== Trypanosoma brucei Tb927.10.6370, 60S ribosomal proteins L37, putative ==

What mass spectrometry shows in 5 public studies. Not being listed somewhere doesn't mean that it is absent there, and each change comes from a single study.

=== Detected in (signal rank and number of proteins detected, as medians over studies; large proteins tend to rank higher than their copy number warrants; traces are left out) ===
  cultured cells [rank 240 of 3600 (3 studies, 220 to 490)]
  bloodstream form [rank 330 of 3900 (1 study)]

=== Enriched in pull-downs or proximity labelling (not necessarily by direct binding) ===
  eYFP-MVP1 pull-down vs untagged parental control, Triton X-100 high salt — anti-GFP pull-downs from procyclic-form Trypanosoma brucei brucei cells — 2.7-fold (n=3)